# egg-2 (LDL receptor repeat-containing protein egg-2), Caenorhabditis elegans

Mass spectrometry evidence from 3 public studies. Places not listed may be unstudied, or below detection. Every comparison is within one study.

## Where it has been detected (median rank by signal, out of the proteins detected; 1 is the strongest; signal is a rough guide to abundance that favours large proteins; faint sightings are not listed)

- whole body | rank 3500 of 5700 (2 studies, 3400 to 3600)

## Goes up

- cisplatin (300 ug/ml, 6 h) vs untreated — 1-day-old adult Caenorhabditis elegans wild-type worms — 1.6× (n=4)
- cisplatin (300 ug/ml, 6 h) vs untreated, in sek-1 mutants — 1-day-old adult Caenorhabditis elegans sek-1 mutant worms — 1.5× (n=4)